# Danio rerio Heme oxygenase (hmox2a)

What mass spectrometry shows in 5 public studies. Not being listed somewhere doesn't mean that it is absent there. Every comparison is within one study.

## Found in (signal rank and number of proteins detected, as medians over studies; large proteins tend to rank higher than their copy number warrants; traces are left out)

  liver [rank 2000 of 5200 (1 study)]
  ventricle [rank 2200 of 5000 (1 study)]
  atrium [rank 2900 of 5300 (1 study)]
  sperm [rank 2900 of 4700 (1 study)]
  larval trunk [rank 4000 of 5700 (1 study)]
  PAC2 cells [rank 4400 of 6400 (1 study)]

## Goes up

  day 14 (stationary phase) vs day 8 (exponential phase) — zebrafish PAC2 embryonic cell line cultured cells — 1.5-fold (n=4)